== INCENP (Inner centromere protein) in Homo sapiens [Q9NQS7] (entries 1 to 233 of 699) ==

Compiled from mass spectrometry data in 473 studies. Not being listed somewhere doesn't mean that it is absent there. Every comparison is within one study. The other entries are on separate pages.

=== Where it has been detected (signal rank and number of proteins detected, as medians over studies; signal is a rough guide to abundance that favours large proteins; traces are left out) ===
  JJN-3 cells — no. 550 of 8400 (1 study)
  skull — no. 460 of 5100 (1 study)
  NCI-H929 cells — no. 900 of 8500 (1 study)
  embryoid bodies — no. 890 of 7200 (1 study)
  vertebra — no. 880 of 5700 (1 study)
  KBM-7 cells — no. 1200 of 7500 (1 study)
  T-ALL cells — no. 1200 of 7500 (1 study)
  LM2 cells — no. 1300 of 7400 (1 study)
  RC-K8 cells — no. 1400 of 7800 (1 study)
  Flp-In T-REx 293 cells — no. 1500 of 8300 (1 study)
  NALM-6 cells — no. 1500 of 8100 (1 study)
  embryonic stem cells — no. 1500 of 7100 (6 studies, 1300 to 2300)
  OCI-Ly1 cells — no. 1600 of 7900 (1 study)
  HLE-B3 cells — no. 1300 of 4600 (1 study)
  HMC3 cells — no. 1700 of 8100 (2 studies, 920 to 2500)
  pelvis bone marrow — no. 1400 of 5500 (1 study)
  pelvis — no. 1500 of 5400 (1 study)
  1321N1 cells — no. 2200 of 11000 (1 study)
  MOLT-4 cells — no. 1600 of 5600 (2 studies, 1400 to 1700)
  D283 Med cells — no. 2100 of 9600 (1 study)
  KM12 cells — no. 1600 of 5500 (2 studies, 1100 to 2200)
  SK-N-BE(2) cells (Homo sapiens with Human alphaherpesvirus 3) — no. 1700 of 5600 (1 study)
  HAP1 cells — no. 1900 of 7100 (11 studies, middle half 1200 to 2500)
  CD8+ CAR-T cells — no. 1800 of 6400 (1 study)
  vertebra bone marrow — no. 1700 of 5400 (1 study)
  JeKo-1 cells — no. 1700 of 5500 (1 study)
  HL-60 cells — no. 1800 of 5600 (2 studies, 1700 to 1900)
  trophectoderm-like cells — no. 2200 of 8600 (1 study)
  ovary — no. 1200 of 2300 (1 study)
  CD4+ T cells — no. 2100 of 7700 (2 studies, 850 to 3400)
  BT-20 cells — no. 2300 of 8100 (1 study)
  1BR3-hTERT cells — no. 2200 of 7400 (1 study)
  SK-N-BE(2) cells — no. 1900 of 5600 (1 study)
  PEO1 cells — no. 2000 of 6300 (1 study)
  SEM cells — no. 2300 of 8100 (1 study)
  patient-derived glioblastoma cells — no. 1600 of 4100 (1 study)
  skull bone marrow — no. 1700 of 4300 (1 study)
  induced pluripotent stem cells — no. 2300 of 7700 (14 studies, middle half 1600 to 3000)
  MEL202 R625G-DEG cells — no. 2300 of 7900 (1 study)
  SK-MEL-239 cells — no. 1800 of 4700 (1 study)
  HaCaT cells (Homo sapiens with Human alphaherpesvirus 1) — no. 2100 of 5800 (1 study)
  MDA-MB-231-LM2 cells — no. 2000 of 5600 (1 study)
  Jurkat cells — no. 2200 of 6300 (12 studies, middle half 1900 to 2500)
  OCI cells — no. 1500 of 2900 (1 study)
  SNU-C5 cells (Homo sapiens with Escherichia coli) — no. 2600 of 9100 (1 study)
  AC16 cells (Homo sapiens with Severe acute respiratory syndrome coronavirus 2) — no. 1800 of 4400 (1 study)
  LPS141 cells — no. 2300 of 6600 (1 study)
  SK-MEL-28 cells — no. 2900 of 11000 (1 study)
  HUVEC-CS cells — no. 2200 of 5900 (1 study)
  NCI-H660 cells — no. 2800 of 9500 (1 study)
  cancer cell lines — no. 2400 of 6900 (2 studies, 2000 to 2700)
  Ishikawa cells — no. 2400 of 6800 (1 study)
  BLM cells — no. 2500 of 7700 (1 study)
  Hep3B2.1-7 cells — no. 2400 of 6600 (1 study)
  RS4;11 cells — no. 2200 of 5800 (1 study)
  MDA-MB-435 cells — no. 1300 of 2000 (1 study)
  MelJuSo cells — no. 2400 of 6700 (1 study)
  K562 cells — no. 2500 of 6900 (16 studies, middle half 2200 to 3000)
  SNU-C5 cells — no. 2700 of 8000 (1 study)
  prostate cancer cells — no. 2300 of 5800 (2 studies, 190 to 4400)
  T2 cells — no. 2000 of 4700 (1 study)
  RH36 cells — no. 2000 of 4300 (1 study)
  OV231 cells — no. 2600 of 7200 (1 study)
  MDA-MB-468 cells — no. 2400 of 6200 (4 studies, 1800 to 3800)
  SKM-1 cells — no. 2300 of 6000 (1 study)
  HT-1080 cells — no. 2800 of 8500 (2 studies, 2400 to 3200)
  HEK293T cells — no. 2300 of 5800 (28 studies, middle half 1800 to 3200)
  RKO cells — no. 2600 of 7100 (4 studies, 1700 to 3600)
  SKOV3-IP1 cells — no. 2500 of 6300 (1 study)
  MEG-01 cells — no. 2700 of 7400 (1 study)
  LP-1 cells — no. 2800 of 8100 (1 study)
  KMS-34 cells — no. 2200 of 4700 (1 study)
  iPSC-derived neurons — no. 2700 of 6900 (3 studies, 2400 to 4400)
  MDA-MB-231 cells — no. 2600 of 6400 (14 studies, middle half 2400 to 3600)
  K029A cells — no. 2600 of 6600 (1 study)
  OCI-AML2 cells — no. 2400 of 5200 (2 studies, 1600 to 3100)
  MD55A3 cells — no. 2900 of 7700 (1 study)
  HPB-ALL cells — no. 1900 of 3200 (1 study)
  SNU-423 cells — no. 2700 of 6600 (1 study)
  GP2d cells — no. 2600 of 6200 (1 study)
  HEK293 cells — no. 2800 of 7100 (27 studies, middle half 2500 to 3400)
  BeWo b30 cells — no. 2100 of 4000 (1 study)
  NCI-H23 cells — no. 2600 of 6100 (2 studies, 2300 to 2900)
  HEL92.1.7 cells — no. 2500 of 5800 (1 study)
  SW480 cells — no. 2900 of 7400 (6 studies, 1700 to 4000)
  OMM2.3 cells — no. 1900 of 3300 (1 study)
  A375 cells — no. 2900 of 7400 (4 studies, 1700 to 4100)
  PL-21 cells — no. 2500 of 5700 (1 study)
  osteosarcoma cells — no. 2900 of 7100 (1 study)
  U1 cells (Homo sapiens with Human immunodeficiency virus 1) — no. 2700 of 6400 (1 study)
  SU.86.86 cells — no. 3100 of 7900 (1 study)
  KYSE-270 cells — no. 3200 of 8300 (1 study)
  fibroblasts (Homo sapiens with Murine respirovirus) — no. 3000 of 7300 (1 study)
  cultured cancer cells — no. 3200 of 8300 (1 study)
  NT2-D1 cells — no. 2500 of 4800 (1 study)
  Caco-2 cells — no. 2900 of 6800 (3 studies, 1700 to 3700)
  293T cells (Homo sapiens with Severe acute respiratory syndrome coronavirus 2) — no. 3100 of 7600 (1 study)
  Huh7 cells (Homo sapiens with Severe acute respiratory syndrome coronavirus 2) — no. 3100 of 7600 (1 study)
  iPSC-derived cardiomyocyte differentiation culture — no. 2400 of 4400 (1 study)
  urothelial cells (Homo sapiens with BK polyomavirus) — no. 3100 of 7500 (1 study)
  UT-7 cells — no. 2800 of 5900 (1 study)
  Huh7 cells — no. 3100 of 7500 (8 studies, middle half 3000 to 3600)
  293T cells — no. 3100 of 7600 (1 study)
  NB4 cells — no. 2800 of 6000 (1 study)
  T-REx-293 cells — no. 3000 of 7100 (2 studies, 2900 to 3200)
  OVCAR-3 cells — no. 3400 of 8700 (2 studies, 2400 to 4300)
  HaCaT cells — no. 3400 of 8400 (3 studies, 1900 to 4600)
  22Rv1 cells — no. 2500 of 4700 (4 studies, 1100 to 2900)
  U937 cells — no. 2800 of 5800 (5 studies, 1900 to 3000)
  SF188 cells — no. 1900 of 2800 (1 study)
  foreskin fibroblasts — no. 3100 of 7200 (1 study)
  T cells — no. 2500 of 4600 (2 studies, 2000 to 3000)
  RPMI-8226 cells — no. 2900 of 6200 (2 studies, 2600 to 3200)
  iPSC-derived cardiomyocytes — no. 3400 of 8600 (2 studies, 3300 to 3600)
  SK-MEL-2 cells — no. 3000 of 6600 (1 study)
  MFM223 and MDA-MB-231 cells — no. 3100 of 6900 (1 study)
  KARPAS-45 cells — no. 2200 of 3400 (1 study)
  T47D cells — no. 2900 of 5900 (3 studies, 2700 to 3800)
  renal proximal tubular epithelial cells (Homo sapiens with BK polyomavirus) — no. 3200 of 7500 (1 study)
  U2OS cells — no. 3100 of 6700 (10 studies, middle half 2600 to 3600)
  KG-1 cells — no. 2900 of 6000 (1 study)
  SIG-M5 cells — no. 2900 of 5800 (1 study)
  OECM-1 cells — no. 3100 of 6700 (1 study)
  SUM159PT cells — no. 2900 of 6000 (4 studies, 2400 to 3600)
  naive pluripotent stem cells — no. 2500 of 4300 (1 study)
  glioma stem cells — no. 3500 of 8500 (2 studies, 2400 to 4500)
  A549 cells (Homo sapiens with Simian adenovirus Y25 with Severe acute respiratory syndrome coronavirus 2) — no. 3000 of 6400 (1 study)
  A549-ACE2 cells — no. 2900 of 5700 (2 studies, 2800 to 2900)
  GAMG cells — no. 3200 of 7400 (1 study)
  A549 cells (Homo sapiens with Influenza A virus) — no. 3500 of 8600 (1 study)
  SD-1 cells — no. 2900 of 5700 (1 study)
  urothelial cells — no. 3300 of 7500 (1 study)
  HFFF-TERT fibroblasts (Homo sapiens with Vaccinia virus) — no. 3200 of 6900 (2 studies, 2600 to 3800)
  RPTEC/TERT1 cells — no. 2400 of 4000 (1 study)
  OCI-AML3 cells — no. 2800 of 5200 (2 studies, 2500 to 3000)
  H441 cells — no. 3400 of 7700 (2 studies, 2500 to 4300)
  NCI-H1568 cells — no. 3300 of 7200 (1 study)
  SK-MEL-147 cells — no. 3400 of 8000 (1 study)
  ChiPS4 cells — no. 2400 of 3900 (1 study)
  H460 cells — no. 3200 of 6500 (1 study)
  Huh7 cells (Homo sapiens with MERS coronavirus) — no. 3200 of 6900 (1 study)
  H9 embryonic stem cells — no. 2600 of 4600 (1 study)
  BE(2)-C cells — no. 3400 of 7400 (1 study)
  MOLT-16 cells — no. 2300 of 3400 (1 study)
  A549 cells — no. 3200 of 6700 (10 studies, middle half 3000 to 3600)
  OPM-2 cells — no. 3600 of 8100 (1 study)
  cultured breast cell line — no. 3300 of 6900 (1 study)
  HSC-6 cells — no. 2300 of 3200 (1 study)
  ML-2 cells — no. 3000 of 5800 (1 study)
  THP-1 cells — no. 3100 of 6000 (9 studies, middle half 2800 to 3500)
  CCRF-CEM cells — no. 2400 of 3600 (1 study)
  NCI-H1975 cells — no. 3600 of 7900 (1 study)
  renal proximal tubular epithelial cells — no. 3500 of 7500 (1 study)
  OE33 cells — no. 3000 of 5500 (1 study)
  cancer-associated fibroblasts — no. 3200 of 6400 (1 study)
  fibroblasts — no. 3500 of 7300 (3 studies, 3000 to 4000)
  KM12L4a cells — no. 3000 of 5600 (1 study)
  HCT116 cells — no. 3300 of 6700 (15 studies, middle half 2700 to 3900)
  pluripotent stem cells — no. 3000 of 5600 (1 study)
  BT-474 cells — no. 3600 of 7700 (2 studies, 2900 to 4200)
  A549-ACE2 cells (Homo sapiens with Severe acute respiratory syndrome coronavirus 2) — no. 3100 of 5700 (2 studies, 3000 to 3100)
  MM.1S cells — no. 3200 of 6400 (6 studies, 1100 to 4500)
  LS1034 cells — no. 3600 of 7900 (1 study)
  OCI-AML5 cells — no. 3200 of 5900 (1 study)
  NB1 cells — no. 3800 of 8300 (2 studies, 3500 to 4100)
  TIG-3 cells — no. 3400 of 6700 (1 study)
  gastric cancer cell lines — no. 3600 of 7500 (1 study)
  giant cell tumor of bone cells — no. 3500 of 7000 (1 study)
  A431 cells — no. 3700 of 8000 (2 studies, 3000 to 4400)
  DAOY cells — no. 3500 of 7000 (1 study)
  RD cells — no. 3700 of 7700 (2 studies, 2600 to 4700)
  PLB-985 cells — no. 3200 of 5900 (1 study)
  fibroblasts (Homo sapiens with Human betaherpesvirus 5) — no. 3500 of 6900 (1 study)
  SW620 cells — no. 3500 of 6800 (3 studies, 3000 to 3800)
  U-87 MG cells — no. 3800 of 7900 (2 studies, 3300 to 4200)
  UM-UC-3 cells — no. 3000 of 5200 (1 study)
  EA.hy926 cells — no. 3800 of 7900 (2 studies, 3700 to 3900)
  SK-BR-3 cells — no. 3200 of 5700 (2 studies, 3100 to 3400)
  Calu-3 cells (Homo sapiens with Severe acute respiratory syndrome coronavirus 2) — no. 3700 of 7400 (3 studies, 2800 to 5100)
  KG-1a cells — no. 3300 of 6000 (1 study)
  HT-29 cells — no. 3900 of 8300 (4 studies, 1100 to 5500)
  SaOS-2 cells — no. 3200 of 5400 (2 studies, 2400 to 4000)
  LS180 cells — no. 4500 of 11000 (1 study)
  MIA PaCa-2 cells — no. 3400 of 6100 (5 studies, 2300 to 3800)
  stem cell-derived cerebral organoids — no. 3300 of 5600 (1 study)
  SH-SY5Y cells — no. 3900 of 8000 (10 studies, middle half 3800 to 4000)
  lymphoma cell lines — no. 4200 of 9100 (1 study)
  ERα-CALUX cells — no. 3000 of 4700 (1 study)
  SET-2 cells — no. 3400 of 5900 (1 study)
  Flp-In 293 cells — no. 3900 of 7700 (1 study)
  HEK293 Flp-In cells — no. 4100 of 8400 (1 study)
  HK-2 cells (Homo sapiens with Severe acute respiratory syndrome coronavirus 2) — no. 2900 of 4300 (1 study)
  neural progenitor cells — no. 3800 of 7500 (2 studies, 3500 to 4200)
  QBI-293 cells — no. 3700 of 7000 (1 study)
  EGI-1 cells — no. 3400 of 5800 (1 study)
  Caco-2 cells (Homo sapiens with Severe acute respiratory syndrome coronavirus 2) — no. 3500 of 6100 (2 studies, 3300 to 3800)
  LNCaP cells — no. 4200 of 8800 (1 study)
  OV81.2 cells — no. 3800 of 7200 (1 study)
  HEK293T cells (Homo sapiens with Severe acute respiratory syndrome coronavirus 2) — no. 3300 of 5200 (1 study)
  EOL-1 cells — no. 3500 of 5900 (1 study)
  mesenchymal stem cells — no. 3800 of 6800 (1 study)
  PANC-1 cells — no. 3900 of 7200 (4 studies, 2800 to 5000)
  Kasumi-1 cells — no. 3600 of 5900 (1 study)
  luminal progenitor cells — no. 3500 of 5800 (1 study)
  osteoblasts — no. 3900 of 7100 (1 study)
  BT-549 cells — no. 4000 of 7200 (2 studies, 3800 to 4100)
  Hs 578T cells — no. 3600 of 5800 (1 study)
  SW1990 cells — no. 4000 of 7000 (1 study)
  HFFF-TERT fibroblasts (Homo sapiens with human cytomegalovirus) — no. 4000 of 7300 (1 study)
  MCF7 cells — no. 4100 of 7300 (11 studies, middle half 3200 to 4200)
  bladder cancer cell lines — no. 3300 of 4900 (1 study)
  Calu-3 cells — no. 4100 of 7400 (2 studies, 3400 to 4900)
  ovarian clear cell carcinoma cells — no. 3700 of 6100 (1 study)
  TT cells — no. 4300 of 8100 (1 study)
  Burkitt lymphoma tumor — no. 3400 of 4900 (1 study)
  HFFF2 cells (Homo sapiens with Human betaherpesvirus 5) — no. 4000 of 6800 (1 study)
  glioblastoma cells — no. 4500 of 8700 (2 studies, 2400 to 6700)
  colon cancer cells — no. 3800 of 6100 (1 study)
  dermal fibroblasts — no. 3800 of 6100 (2 studies, 3300 to 4300)
  PC-3 cells — no. 4400 of 8300 (2 studies, 3700 to 5100)
  bone marrow mesenchymal stem cells — no. 4100 of 7100 (1 study)
  Ramos cells — no. 4000 of 6600 (1 study)
  MM6 cells — no. 3800 of 5900 (1 study)
  colorectal cancer organoids — no. 3900 of 6200 (1 study)
  bone marrow plasma cells — no. 3800 of 5900 (1 study)
  HPAC cells — no. 3900 of 6100 (1 study)
  MV4-11 cells — no. 4100 of 6700 (3 studies, 3800 to 4600)
  KM12SM cells — no. 4100 of 6700 (1 study)
  HCCLM3 cells — no. 3900 of 5800 (1 study)
  COR-L24 cells — no. 4700 of 8500 (1 study)
  A2780 cells — no. 4400 of 7600 (2 studies, 4300 to 4600)
  tumor pericytes — no. 3800 of 5600 (1 study)
  DLD-1 cells — no. 4900 of 8900 (3 studies, 4000 to 5000)